Title: gyrB – DNA gyrase subunit B, Akkermansia muciniphila [B2URM5]

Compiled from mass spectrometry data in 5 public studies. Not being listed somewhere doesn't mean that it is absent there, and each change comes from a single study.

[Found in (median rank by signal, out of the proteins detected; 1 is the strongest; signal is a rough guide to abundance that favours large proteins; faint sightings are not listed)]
  cultured cells; no. 79 of 1400 (3 studies, 62 to 450)
  feces (Mus musculus with Bacteroides caecimuris with Akkermansia muciniphila); no. 2400 of 3900 (1 study)

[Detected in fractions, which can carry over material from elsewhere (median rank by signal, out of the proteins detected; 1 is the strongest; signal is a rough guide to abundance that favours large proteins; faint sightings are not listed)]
  cultured cells, extracellular vesicles; no. 350 of 1200 (1 study)

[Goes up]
  feces of gnotobiotic mice colonized with Bacteroides caecimuris; added Akkermansia muciniphila vs Bacteroides caecimuris alone, in control mice: quantified only in wild type, +Akkermansia (n=6)

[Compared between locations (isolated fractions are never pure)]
  secreted fractions of Akkermansia muciniphila culture medium; extracellular vesicles vs EV-free supernatant: 2.2-fold higher (n=3)